## MG 14:0

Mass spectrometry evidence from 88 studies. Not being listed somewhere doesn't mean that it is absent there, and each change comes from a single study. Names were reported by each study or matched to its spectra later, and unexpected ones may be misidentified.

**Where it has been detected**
- blood plasma (Homo sapiens)	11 studies
- blood serum (Mus musculus)	5 studies
- liver (Mus musculus)	5 studies
- blood serum (Homo sapiens)	4 studies
- cecal contents (Mus musculus)	4 studies
- feces (Mus musculus)	3 studies
- skeletal muscle (Bos taurus)	2 studies
- head (Drosophila melanogaster)	2 studies
- breast milk (Homo sapiens)	2 studies
- cecum (Mus musculus)	2 studies
- right ventricle (Rattus norvegicus)	2 studies
- feces (microbial community with Homo sapiens)	2 studies
- eggs (Aedes albopictus)	1 study
- MDCK cells (Canis lupus familiaris)	1 study
- blood plasma (Capra hircus)	1 study
- milk (Capra hircus)	1 study
- whole body (Drosophila melanogaster)	1 study
- fruit (Eriobotrya japonica)	1 study
- cultured cells (Escherichia coli)	1 study
- feces (Felis catus)	1 study
- pancreas (Homo sapiens)	1 study
- armpit skin surface (Homo sapiens)	1 study
- keratinocytes (Homo sapiens)	1 study
- melanoma cells (Homo sapiens)	1 study
- sputum (Homo sapiens)	1 study
- pancreatic cyst fluid (Homo sapiens)	1 study
- blood (Homo sapiens)	1 study
- BeWo cells (Homo sapiens)	1 study
- pluripotent stem cells (Homo sapiens)	1 study
- induced neurons (Homo sapiens)	1 study
- muscle (Homo sapiens)	1 study
- urine (Homo sapiens)	1 study
- K562 cells (Homo sapiens)	1 study
- liver (Homo sapiens)	1 study
- fallopian tube epithelial cells (Homo sapiens)	1 study
- ovarian cancer cells (Homo sapiens)	1 study
- A375 cells (Homo sapiens)	1 study
- left ventricle (Homo sapiens)	1 study
- hindbrain (Mus musculus)	1 study
- NIH-3T3 cells (Mus musculus)	1 study
- glioblastoma neurospheres (Mus musculus)	1 study
- placenta (Mus musculus)	1 study
- cecal contents (Mus musculus with Clostridioides difficile)	1 study
- cecum (Mus musculus with Bacteroides thetaiotaomicron)	1 study
- lung (Mus musculus)	1 study
- CD8+ T cells (Mus musculus)	1 study
- cecal contents (Mus musculus with Bacteroides thetaiotaomicron with Clostridium sporogenes with Escherichia coli)	1 study
- cecal contents (Mus musculus with Bacteroides thetaiotaomicron with Clostridium sporogenes with Escherichia coli with Clostridioides difficile)	1 study
- cecal contents (Mus musculus with Bacteroides thetaiotaomicron with Collinsella aerofaciens with Eubacterium rectale with Parabacteroides distasonis with Edwardsiella tarda)	1 study
- cecal contents (Mus musculus with Bacteroides thetaiotaomicron with Collinsella aerofaciens with Eubacterium rectale with Parabacteroides distasonis with Edwardsiella tarda with Clostridium sporogenes)	1 study
- feces (Mus musculus with Bacteroides thetaiotaomicron with Collinsella aerofaciens with Eubacterium rectale with Parabacteroides distasonis with Edwardsiella tarda)	1 study
- feces (Mus musculus with Bacteroides thetaiotaomicron with Collinsella aerofaciens with Eubacterium rectale with Parabacteroides distasonis with Edwardsiella tarda with Clostridium sporogenes)	1 study
- blood serum (Mus musculus with Bacteroides thetaiotaomicron with Collinsella aerofaciens with Eubacterium rectale with Parabacteroides distasonis with Edwardsiella tarda)	1 study
- blood serum (Mus musculus with Bacteroides thetaiotaomicron with Collinsella aerofaciens with Eubacterium rectale with Parabacteroides distasonis with Edwardsiella tarda with Clostridium sporogenes)	1 study
- blood serum (Mus musculus with Bacteroides thetaiotaomicron)	1 study
- blood serum (Mus musculus with Clostridium sporogenes)	1 study
- urine (Mus musculus)	1 study
- urine (Mus musculus with Bacteroides thetaiotaomicron with Collinsella aerofaciens with Eubacterium rectale with Parabacteroides distasonis with Edwardsiella tarda)	1 study
- urine (Mus musculus with Bacteroides thetaiotaomicron with Collinsella aerofaciens with Eubacterium rectale with Parabacteroides distasonis with Edwardsiella tarda with Clostridium sporogenes)	1 study
- urine (Mus musculus with Bacteroides thetaiotaomicron)	1 study
- urine (Mus musculus with Clostridium sporogenes)	1 study
- liver tumor (Mus musculus)	1 study
- blood plasma (Mus musculus)	1 study
- blood plasma (Mus musculus with Plasmodium chabaudi)	1 study
- cecum (Mus musculus with Escherichia coli)	1 study
- cerebrospinal fluid (Mus musculus)	1 study
- intestinal epithelial cells (Mus musculus)	1 study
- hypothalamus neurons (Mus musculus)	1 study
- cultured kidney cells (Mus musculus)	1 study
- heart (Mus musculus)	1 study
- colon contents (Mus musculus)	1 study
- colon mucosa (Mus musculus)	1 study
- extraocular muscle (Mus musculus)	1 study
- stomach contents (Mus musculus)	1 study
- proximal small intestine contents (Mus musculus)	1 study
- mid small intestine contents (Mus musculus)	1 study
- distal small intestine contents (Mus musculus)	1 study
- cerebral cortex (Mus musculus)	1 study
- gastrocnemius muscle (Mus musculus)	1 study
- leaf (Nicotiana tabacum)	1 study
- leaf (Nicotiana tabacum with Cucumber mosaic virus)	1 study
- duodenum (Rattus norvegicus)	1 study
- ileum (Rattus norvegicus)	1 study
- amniotic fluid (Rattus norvegicus)	1 study
- hippocampus (Rattus norvegicus)	1 study
- gastrocnemius muscle (Rattus norvegicus)	1 study
- heart (Rattus norvegicus)	1 study
- kidney (Rattus norvegicus)	1 study
- brown adipose tissue (Rattus norvegicus)	1 study
- white adipose tissue (Rattus norvegicus)	1 study
- cultured cells (Saccharomyces cerevisiae)	1 study
- jejunum (Sus scrofa)	1 study
- liver (Sus scrofa)	1 study
- skeletal muscle (Sus scrofa)	1 study
- blood plasma (Tamiasciurus hudsonicus)	1 study
- feces (microbial community with Canis lupus familiaris)	1 study

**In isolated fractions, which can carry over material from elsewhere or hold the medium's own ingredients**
- egg, lipid extract (Apis mellifera)	1 study
- BeWo cells, culture medium (Homo sapiens)	1 study
- cultured cells, culture medium (Veillonella parvula)	1 study

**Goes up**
- six-member bacterial community vs germ-free [serum of adult male Swiss Webster mice]: 1.8× (n=5)
- STZ plus high-fat diet (STAM) vs control at 7 weeks of age [serum of male C57BL/6 STAM-model mice at 7 weeks of age]: 3.9× (n=5)
- 30 h after C. difficile challenge vs before challenge [cecal content of cefoperazone-treated adult C57BL/6 mice]: 2.3× (n=7)
- amoxicillin vs vehicle [luminal contents of the colon of C57BL/6 mice]: 2.5× (n=5)
- spt deletion vs wild type [Bacteroides thetaiotaomicron VPI-5482 cultures grown in minimal medium with lactose]: 2.4× (n=3)
- high-fat diet (cornmeal + 15% coconut oil) vs non-fat cornmeal diet [bodies of adult Drosophila melanogaster flies]: 4.1× (n=24)

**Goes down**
- TgLC vs TgL mice after tamoxifen, both fasted [serum of adult mice]: 2.6× (n=4)
- clindamycin with placebo (days 26-28) vs baseline [feces of healthy adult domestic shorthair cats]: 1.8× (n=8)
- Crohn's disease vs healthy controls [human feces]: 2.3× (n=27)
- monocrotaline with vehicle vs control [right ventricular free wall of adult male rats]: 2.1× (n=10)